## Arabidopsis thaliana Glycerophosphodiester phosphodiesterase GDPD2 (GDPD2)

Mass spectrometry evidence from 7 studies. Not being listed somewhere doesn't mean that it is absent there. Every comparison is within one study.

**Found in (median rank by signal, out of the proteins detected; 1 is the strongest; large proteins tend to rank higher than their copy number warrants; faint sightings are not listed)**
- root; rank 4400 of 7300 (2 studies)
- seedling; rank 4100 of 6300 (3 studies, 3000 to 4400)

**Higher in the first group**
- Arabidopsis thaliana Col-0 plants; carbon starvation vs control with carbon: 1.7× (n=4)
- Arabidopsis thaliana plants; carbon starvation vs control with carbon, in atg5 knockout: 5.7× (n=4)
- Arabidopsis thaliana plants; carbon starvation vs control with carbon, in atg7 knockout: quantified only in atg7 carbon starvation (n=4)
- Arabidopsis thaliana plants; carbon starvation vs control with carbon, in atg8 nine-gene mutant: quantified only in atg8 carbon starvation (n=4)

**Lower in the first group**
- whole seedlings of Arabidopsis thaliana Col-0 grown 3 days in the dark; 8 h white light vs 0 h (etiolated): 1.9× (n=3)
- whole seedlings of Arabidopsis thaliana Col-0 grown 3 days in the dark; 12 h white light vs 0 h (etiolated): 2.2× (n=3)
- whole seedlings of Arabidopsis thaliana Col-0 grown 3 days in the dark; 24 h white light vs 0 h (etiolated): 2.9× (n=3)
- whole seedlings of Arabidopsis thaliana Col-0 grown 3 days in the dark; 48 h white light vs 0 h (etiolated): 2.2× (n=3); this study has 2 more such comparisons

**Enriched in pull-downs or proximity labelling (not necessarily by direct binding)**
- click-enriched newly synthesized proteins from Arabidopsis thaliana seedlings; AHA-labelled click enrichment vs no-AHA control: 2.2× (n=4)